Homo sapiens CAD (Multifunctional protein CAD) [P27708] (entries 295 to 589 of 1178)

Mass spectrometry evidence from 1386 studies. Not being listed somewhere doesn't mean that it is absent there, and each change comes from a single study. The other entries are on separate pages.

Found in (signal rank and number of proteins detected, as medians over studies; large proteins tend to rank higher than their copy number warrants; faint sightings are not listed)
brain endothelial cells [no. 720 of 8500 (1 study)]
A431/CCKBR cells [no. 460 of 3500 (1 study)]
OVSAHO cells [no. 550 of 5000 (1 study)]
pericytes (Homo sapiens with Human immunodeficiency virus 1 with Severe acute respiratory syndrome coronavirus 2) [no. 630 of 6500 (1 study)]
colorectal cancer organoids [no. 540 of 4600 (4 studies, 120 to 590)]
SiHa cells [no. 300 of 1400 (1 study)]
acute myeloid leukemia cells [no. 520 of 4300 (1 study)]
HFE cells [no. 330 of 1700 (1 study)]
placenta barrier model [no. 670 of 7000 (1 study)]
organotypic epidermis [no. 660 of 6700 (1 study)]
C1R cells [no. 380 of 2200 (1 study)]
Huh1 cells [no. 620 of 5900 (2 studies, 150 to 1100)]
ACH-3P cells [no. 410 of 2600 (1 study)]
A375R cells [no. 610 of 5600 (1 study)]
C-28/I2 cells [no. 510 of 3800 (1 study)]
MRC-5 cells [no. 560 of 4700 (2 studies, 370 to 760)]
HEK293 Flp-In cells [no. 750 of 8400 (1 study)]
NIH:OVCAR-3 cells [no. 580 of 4900 (1 study)]
OMM2.3 cells [no. 470 of 3300 (1 study)]
iris [no. 430 of 2800 (1 study)]
HK-2 cells (Homo sapiens with Severe acute respiratory syndrome coronavirus 2) [no. 540 of 4300 (1 study)]
A549 cells (Homo sapiens with Severe acute respiratory syndrome coronavirus 2) [no. 530 of 4100 (4 studies, 270 to 870)]
PL45 cells [no. 410 of 2500 (1 study)]
HUVEC [no. 640 of 6000 (7 studies, 310 to 890)]
MAST109 cells [no. 780 of 8700 (1 study)]
U251 cells [no. 620 of 5400 (3 studies, 380 to 780)]
CD4+CCR6+ T cells [no. 590 of 5000 (1 study)]
143B cells [no. 570 of 4500 (1 study)]
HPAF-II cells [no. 440 of 2700 (3 studies, 330 to 540)]
reticulocytes [no. 290 of 1200 (1 study)]
Huh7 cells (Homo sapiens with MERS coronavirus) [no. 710 of 6900 (1 study)]
synovial membrane [no. 710 of 7000 (1 study)]
MV4-11 cells [no. 680 of 6300 (6 studies, 180 to 1400)]
hESC-derived organoids [no. 720 of 7200 (1 study)]
pluripotent stem cells [no. 640 of 5600 (1 study)]
hTERT RPE-1 cells [no. 720 of 7100 (3 studies, 230 to 1100)]
testis [no. 650 of 5700 (1 study)]
pericytes (Homo sapiens with Severe acute respiratory syndrome coronavirus 2) [no. 690 of 6500 (1 study)]
umbilical vein endothelial cells [no. 550 of 4100 (6 studies, 410 to 1100)]
22Rv1 cells [no. 610 of 5100 (9 studies, middle half 520 to 1000)]
enteroids [no. 690 of 6300 (1 study)]
activated CD4+ T cells [no. 510 of 3400 (1 study)]
MKL-1 cells (Homo sapiens with Merkel cell polyomavirus) [no. 550 of 3900 (1 study)]
H226 cells [no. 490 of 3100 (1 study)]
PNT1A cells [no. 640 of 5300 (1 study)]
skin tumor [no. 710 of 6500 (1 study)]
SUIT-2 cells [no. 440 of 2500 (1 study)]
SK-N-SH cells (Homo sapiens with West Nile virus) [no. 500 of 3200 (1 study)]
colon cancer cells [no. 690 of 6100 (1 study)]
menstrual blood-derived mesenchymal stem cells [no. 320 of 1300 (1 study)]
endothelial colony forming cells [no. 810 of 8300 (1 study)]
CD4+ T cells [no. 640 of 5200 (4 studies, 460 to 1500)]
SK-N-SH cells (Homo sapiens with Japanese encephalitis virus) [no. 500 of 3200 (1 study)]
MCF7 cells [no. 580 of 4200 (36 studies, middle half 340 to 850)]
NCI-H1650 cells [no. 520 of 3300 (1 study)]
LP-1 cells [no. 820 of 8100 (1 study)]
KURAMOCHI cells [no. 650 of 5100 (1 study)]
Huh7 cells (Homo sapiens with Severe acute respiratory syndrome coronavirus 2) [no. 700 of 5900 (2 studies, 350 to 1000)]
OE33 cells [no. 620 of 4600 (2 studies, 250 to 980)]
adipose-derived stem cells [no. 510 of 3100 (1 study)]
cancer-associated fibroblasts [no. 750 of 6700 (2 studies, 340 to 1200)]
iPSC-derived endothelial cells [no. 750 of 6700 (1 study)]
BT40 cells [no. 630 of 4600 (1 study)]
patient-derived tumoroids [no. 750 of 6600 (1 study)]
JHOC-5 cells [no. 770 of 6900 (2 studies, 530 to 1000)]
GAMG cells [no. 780 of 7000 (2 studies, 310 to 1200)]
HT-1080 cells [no. 660 of 5000 (5 studies, 310 to 1400)]
NCI-H2030 cells [no. 700 of 5600 (2 studies, 650 to 750)]
Merkel cell carcinoma xenograft tumor (Homo sapiens with Mus musculus) [no. 960 of 11000 (1 study)]
SU.86.86 cells [no. 830 of 7900 (1 study)]
mammary xenograft tumor (Homo sapiens with Mus musculus) [no. 840 of 8100 (1 study)]
RH36 cells [no. 610 of 4300 (1 study)]
neural stem cells [no. 860 of 8400 (2 studies, 600 to 1100)]
monocyte-derived mature dendritic cells [no. 590 of 3900 (1 study)]
AC16 cells (Homo sapiens with Severe acute respiratory syndrome coronavirus 2) [no. 620 of 4400 (1 study)]
KCNR cells [no. 880 of 8700 (1 study)]
dental pulp stem cells [no. 620 of 4400 (1 study)]
prostate cancer cells [no. 860 of 8400 (2 studies, 780 to 950)]
peripheral blood mononuclear cells [no. 730 of 5900 (5 studies, 350 to 2600)]
intestinal epithelial cell monolayers [no. 710 of 5500 (1 study)]
hepatocyte-like cells [no. 550 of 3300 (1 study)]
JSQ-3 cells [no. 550 of 3300 (1 study)]
THP-1 cells [no. 650 of 4600 (18 studies, middle half 470 to 1000)]
RPE1 cells [no. 530 of 3000 (5 studies, 410 to 630)]
OPM-2 cells [no. 870 of 8100 (1 study)]
peripheral blood leukemia cells [no. 720 of 5600 (3 studies, 710 to 860)]
kidney endothelial cells [no. 890 of 8500 (1 study)]
foreskin fibroblasts [no. 530 of 3000 (3 studies, 500 to 1100)]
induced regulatory T cells [no. 570 of 3500 (1 study)]
SK-N-SH cells [no. 560 of 3300 (1 study)]
NCI-H1975 cells [no. 720 of 5500 (2 studies, 180 to 1300)]
MKN cells [no. 460 of 2200 (1 study)]
aortic endothelial cells [no. 770 of 6100 (2 studies, 660 to 880)]
blood [no. 570 of 3400 (1 study)]
HFE145 cells [no. 480 of 2400 (1 study)]
Calu-3 cells [no. 850 of 7400 (2 studies, 650 to 1100)]
cartilage chondrocytes [no. 550 of 3100 (1 study)]
lung endothelial cells [no. 920 of 8500 (1 study)]
mesenchymal stem cells [no. 690 of 4800 (4 studies, 200 to 1600)]
Capan-2 cells [no. 610 of 3700 (2 studies, 520 to 690)]
SK-OV-3 cells [no. 660 of 4400 (4 studies, 260 to 1100)]
C-33 A cells [no. 370 of 1400 (1 study)]
cortical organoids [no. 700 of 4800 (5 studies, 300 to 1000)]
Tig120 fibroblasts [no. 590 of 3500 (1 study)]
blood platelets [no. 610 of 3700 (2 studies, 310 to 920)]
BE(2)-C cells [no. 750 of 5400 (2 studies, 580 to 910)]
T24 cells [no. 670 of 4400 (4 studies, 130 to 1600)]
H1688 cells [no. 470 of 2200 (1 study)]
Panc-1 cells [no. 780 of 5900 (7 studies, 280 to 1200)]
BT-20 cells [no. 790 of 6000 (2 studies, 410 to 1200)]
NBL-S cells [no. 640 of 3900 (1 study)]
hCMEC/D3 cells [no. 760 of 5500 (2 studies, 570 to 950)]
MCF10A cells [no. 600 of 3400 (11 studies, middle half 350 to 1100)]
iPSC-derived neurons [no. 840 of 6800 (6 studies, 300 to 1800)]
ARPE-19 cells [no. 840 of 6600 (2 studies, 610 to 1100)]
imBMEP-A cells [no. 620 of 3500 (1 study)]
AML cells [no. 800 of 5800 (4 studies, 100 to 1400)]
WaGa cells (Homo sapiens with Merkel cell polyomavirus) [no. 680 of 4200 (1 study)]
A549-ACE2 cells (Homo sapiens with Severe acute respiratory syndrome-related coronavirus) [no. 790 of 5700 (1 study)]
SNU-387 cells [no. 840 of 6300 (2 studies, 180 to 1500)]
bronchial epithelial cells (Homo sapiens with Severe acute respiratory syndrome-related coronavirus) [no. 780 of 5400 (1 study)]
colon organoids [no. 610 of 3300 (3 studies, 110 to 960)]
H292 cells [no. 440 of 1700 (1 study)]
HFF-1 cells (Homo sapiens with Human betaherpesvirus 5) [no. 760 of 5100 (1 study)]
naive T cells [no. 780 of 5400 (1 study)]
NCI-H660 cells [no. 1000 of 9500 (1 study)]
cultured adipocytes [no. 830 of 6000 (1 study)]
germinal vesicle oocytes [no. 830 of 6000 (1 study)]
OVCAR-3 cells [no. 920 of 7300 (3 studies, 910 to 1800)]
HEL cells [no. 800 of 5500 (1 study)]
meibomian gland carcinoma cells [no. 660 of 3800 (1 study)]
memory T cells [no. 800 of 5500 (1 study)]
cholangiocytes [no. 940 of 7500 (1 study)]
podocytes [no. 560 of 2700 (2 studies, 540 to 580)]
SEM cells [no. 980 of 8100 (1 study)]
RCC4 cells [no. 860 of 6300 (1 study)]
glioblastoma cells [no. 870 of 6400 (5 studies, 340 to 1000)]
bone marrow plasma cells [no. 770 of 4900 (2 studies, 240 to 1300)]
HCC38 cells [no. 340 of 960 (1 study)]
2-cell embryo [no. 860 of 6100 (1 study)]
LPS141 cells [no. 900 of 6600 (1 study)]
neural stem cell spheroids [no. 570 of 2600 (1 study)]
blood outgrowth endothelial cells [no. 1000 of 8300 (1 study)]
A431 cells [no. 880 of 6200 (4 studies, 720 to 2000)]
bronchial epithelial cells (Homo sapiens with Severe acute respiratory syndrome coronavirus 2) [no. 830 of 5400 (1 study)]
liver endothelial cells [no. 1000 of 8400 (1 study)]
Mast97 cells [no. 1100 of 8700 (1 study)]
CD8+ T cells [no. 580 of 2600 (3 studies, 540 to 1100)]
CFPAC-1 cells [no. 540 of 2300 (1 study)]
synovial fibroblasts [no. 880 of 6000 (1 study)]
cerebral organoids [no. 860 of 5700 (8 studies, middle half 680 to 980)]
keratinocytes [no. 740 of 4200 (5 studies, 220 to 2300)]
VCaP cells [no. 910 of 6300 (2 studies, 380 to 1400)]
HaCaT cells [no. 650 of 3200 (8 studies, middle half 330 to 880)]
hepatic stellate cells [no. 920 of 6400 (1 study)]
786-O cells [no. 500 of 1900 (2 studies, 470 to 530)]
transplanted colon organoids [no. 790 of 4700 (1 study)]
cardiac endothelial cells [no. 1100 of 8400 (1 study)]
NCI-H292 cells [no. 520 of 2000 (1 study)]
peripheral blood leukocytes [no. 740 of 4100 (1 study)]
SK-MEL-147 cells [no. 1000 of 8000 (1 study)]
melanoma [no. 1000 of 7300 (3 studies, 560 to 1900)]
HGEK-16 gingival keratinocytes (Homo sapiens with Aggregatibacter aphrophilus with Aggregatibacter actinomycetemcomitans) [no. 680 of 3300 (1 study)]
ovarian tumor [no. 1000 of 7300 (3 studies, 360 to 1100)]
blood neutrophils [no. 740 of 3900 (8 studies, middle half 570 to 1000)]
hematopoietic stem cells [no. 710 of 3500 (1 study)]
NCI-H23 cells [no. 890 of 5400 (2 studies, 540 to 1200)]
choroid plexus organoids [no. 960 of 6300 (1 study)]
PeTa cells [no. 730 of 3700 (1 study)]
stem cell-derived cardiomyocyte aggregates [no. 760 of 4000 (1 study)]
MM.1S cells [no. 910 of 5600 (8 studies, middle half 480 to 990)]
DKFZ-BT66 cells [no. 920 of 5700 (1 study)]
NLF cells [no. 730 of 3600 (1 study)]
HepAD38 cells [no. 810 of 4400 (1 study)]
H4 cells [no. 880 of 5100 (1 study)]
teratoma [no. 720 of 3400 (1 study)]
iPSC-derived microglia [no. 990 of 6500 (3 studies, 320 to 2000)]
SK-N-BE(2)-C cells [no. 850 of 4700 (1 study)]
bone marrow reticulocytes [no. 520 of 1700 (1 study)]
LX-2 cells [no. 1100 of 7300 (2 studies, 1000 to 1100)]
peripheral blood AML blasts [no. 930 of 5500 (1 study)]
low-grade serous ovarian carcinoma cell lines [no. 930 of 5500 (1 study)]
MEG-01 cells [no. 1100 of 7300 (2 studies, 490 to 1700)]
breast [no. 830 of 4200 (4 studies, 670 to 1500)]
intestinal organoid monolayers (Homo sapiens with microbial community) [no. 1000 of 6300 (1 study)]
T47D cells [no. 830 of 4300 (8 studies, middle half 440 to 1400)]
Huh7 xenograft tumor (Homo sapiens with Mus musculus) [no. 850 of 4400 (1 study)]
myospheres [no. 640 of 2500 (1 study)]
HGEK-16 gingival keratinocytes (Homo sapiens with Aggregatibacter aphrophilus) [no. 740 of 3300 (1 study)]
brainstem organoids [no. 710 of 3000 (1 study)]
OVCAR-8 cells [no. 830 of 4100 (2 studies, 640 to 1000)]
pancreatic duct-like organoids [no. 930 of 5200 (2 studies, 880 to 980)]
jejunal enteroids [no. 1100 of 6700 (1 study)]
SU-DIPGXIII cells [no. 660 of 2600 (1 study)]
glioma stem cells [no. 1100 of 7000 (3 studies, 910 to 1200)]
platelets [no. 780 of 3500 (5 studies, 560 to 1400)]
astrocytes [no. 830 of 4000 (3 studies, 570 to 1200)]
SCC61 cells [no. 760 of 3300 (1 study)]
Flp-In T-REx 293 cells [no. 1200 of 8300 (1 study)]
AML blasts [no. 1000 of 5800 (2 studies, 980 to 1000)]
BxPC-3 cells [no. 770 of 3300 (3 studies, 500 to 770)]
lung adenocarcinoma cells [no. 1100 of 7100 (2 studies, 250 to 2000)]
ReN-derived astrocytes [no. 640 of 2300 (1 study)]
pancreatic neuroendocrine neoplasm [no. 1100 of 7000 (1 study)]
bronchial epithelial cells [no. 810 of 3700 (3 studies, 790 to 1700)]
cardiac fibroblasts [no. 660 of 2400 (1 study)]
SK-MEL-2 cells [no. 1100 of 6600 (1 study)]
IMR-90 cells [no. 1200 of 7500 (1 study)]
gingival fibroblasts (Homo sapiens with Human alphaherpesvirus 1) [no. 980 of 5200 (1 study)]
craniopharyngioma [no. 820 of 3600 (1 study)]
MFM223 and MDA-MB-231 cells [no. 1100 of 6900 (1 study)]
RT-112 cells [no. 690 of 2600 (2 studies, 72 to 1300)]
coronary artery endothelial cells [no. 860 of 3900 (4 studies, 720 to 1600)]
BT12 cells [no. 670 of 2400 (1 study)]
fibroblasts [no. 1000 of 5700 (6 studies, 360 to 1400)]
skeletal muscle myotubes [no. 810 of 3400 (2 studies, 340 to 1300)]
epidermis of skin equivalent [no. 840 of 3700 (1 study)]
HSMM-C3 cells [no. 890 of 4100 (1 study)]
blastocyst [no. 1100 of 5800 (1 study)]
midbrain organoids [no. 920 of 4400 (2 studies, 450 to 1400)]
valve interstitial cells [no. 1200 of 7600 (1 study)]
colon [no. 930 of 4400 (7 studies, 160 to 2100)]
embryo [no. 480 of 1200 (1 study)]
colorectal tumor [no. 890 of 4000 (5 studies, 650 to 1800)]
iPSC-derived cortical neurons [no. 1000 of 5500 (2 studies, 580 to 1500)]
mobilized peripheral blood CD34+ cells [no. 1300 of 8300 (1 study)]
Huh7 cells (Homo sapiens with SARS coronavirus) [no. 1100 of 6500 (1 study)]
chronic lymphocytic leukemia cells [no. 880 of 3800 (3 studies, 770 to 1700)]
pluripotent stem cell-derived neurons [no. 910 of 4100 (1 study)]
endometrium [no. 900 of 4000 (1 study)]
iPSC-derived podocytes [no. 840 of 3400 (1 study)]
RERF-LC-KJ cells [no. 820 of 3300 (1 study)]
pelvis bone marrow [no. 1100 of 5500 (1 study)]
bone marrow leukemic blasts [no. 670 of 2200 (1 study)]
BLM cells [no. 1300 of 7700 (1 study)]
neural progenitor cells [no. 1200 of 7300 (3 studies, 740 to 1900)]
vertebra bone marrow [no. 1100 of 5400 (1 study)]
OECM-1 cells [no. 1200 of 6700 (1 study)]
lung tumor [no. 1000 of 4700 (5 studies, 200 to 2800)]
intestine [no. 750 of 2600 (1 study)]
H441 cells [no. 1300 of 7700 (2 studies, 1100 to 1500)]
BEAS-2B cells [no. 1100 of 5200 (2 studies, 560 to 1600)]
skin-derived mast cells [no. 950 of 4100 (1 study)]
Huh7 cells [no. 1200 of 7000 (12 studies, middle half 830 to 1600)]
HFF-1 cells [no. 1000 of 4700 (4 studies, 650 to 1900)]
HGEK-16 gingival keratinocytes [no. 830 of 3100 (1 study)]
KM12C cells [no. 1200 of 6800 (1 study)]
CD3+ T cells [no. 830 of 3100 (1 study)]
colon goblet cells [no. 1200 of 6800 (1 study)]
exocrine pancreas parenchyma [no. 1200 of 5900 (1 study)]
MNT-1 cells [no. 1100 of 5800 (2 studies, 470 to 1800)]
regulatory T cells [no. 850 of 3100 (1 study)]
thymus [no. 850 of 3100 (1 study)]
NUGC-4 cells [no. 740 of 2300 (1 study)]
limbal epithelial stem cells [no. 990 of 4100 (1 study)]
SGBS preadipocytes [no. 790 of 2600 (1 study)]
proximal tubular epithelial cells [no. 1200 of 6400 (1 study)]
KM12 cells [no. 1200 of 5500 (2 studies, 1100 to 1200)]
prostate cancer organoids [no. 1300 of 7100 (1 study)]
LN-18 cells [no. 750 of 2300 (1 study)]
kidney tubulointerstitium [no. 1300 of 6800 (1 study)]
olfactory neuroepithelial cells [no. 860 of 2900 (1 study)]
LNCaP cells [no. 1100 of 5000 (8 studies, middle half 940 to 1200)]
astrocytes (Homo sapiens with Severe acute respiratory syndrome coronavirus 2) [no. 1200 of 5600 (1 study)]
T cells [no. 980 of 3700 (7 studies, 200 to 1300)]
conventional CD4+ T cells [no. 880 of 3000 (1 study)]
H460 cells [no. 1100 of 4800 (2 studies, 600 to 1600)]
EBC-1 cells [no. 1100 of 5000 (2 studies, 860 to 1400)]
induced neurons [no. 1200 of 5900 (5 studies, 610 to 1800)]
iPSC-derived cardiomyocytes [no. 1100 of 4600 (8 studies, middle half 1000 to 1300)]
monocytes (Homo sapiens with Zika virus) [no. 870 of 2800 (1 study)]
LS174T cells [no. 1100 of 4700 (2 studies, 680 to 1600)]
breast tumor [no. 1000 of 3700 (8 studies, middle half 730 to 1500)]
KM12SM cells [no. 1300 of 6700 (1 study)]
intrahepatic cholangiocarcinoma cell lines [no. 850 of 2700 (1 study)]
brain [no. 1200 of 5700 (2 studies, 1200 to 1300)]
THP-1 macrophages [no. 1100 of 4800 (9 studies, middle half 790 to 1400)]
lung [no. 1200 of 5300 (6 studies, 460 to 2800)]
kidney [no. 1100 of 4500 (3 studies, 990 to 1600)]
pelvis [no. 1200 of 5400 (1 study)]
mammary epithelial and breast cancer cell lines [no. 1100 of 4300 (1 study)]
diffuse intrinsic pontine glioma cells [no. 850 of 2600 (1 study)]
Hs 766T cells [no. 870 of 2700 (1 study)]
OV231 cells [no. 1400 of 7200 (1 study)]
pancreas [no. 1100 of 4500 (5 studies, 810 to 1500)]
HGEK-16 gingival keratinocytes (Homo sapiens with Aggregatibacter actinomycetemcomitans) [no. 970 of 3300 (1 study)]
esophagus [no. 1300 of 5800 (3 studies, 880 to 1800)]
WI-38 cells [no. 850 of 2500 (1 study)]
perirhinal cortex [no. 1200 of 4900 (1 study)]
pancreatic stroma [no. 1200 of 5300 (1 study)]
HK-2 cells [no. 1200 of 4600 (2 studies, 550 to 1800)]
glioblastoma tumor [no. 960 of 3100 (1 study)]
metastatic pancreatic ductal adenocarcinoma tumor [no. 1400 of 7000 (1 study)]
skull [no. 1100 of 4200 (2 studies, 770 to 1500)]
fibroblastic foci [no. 620 of 1300 (1 study)]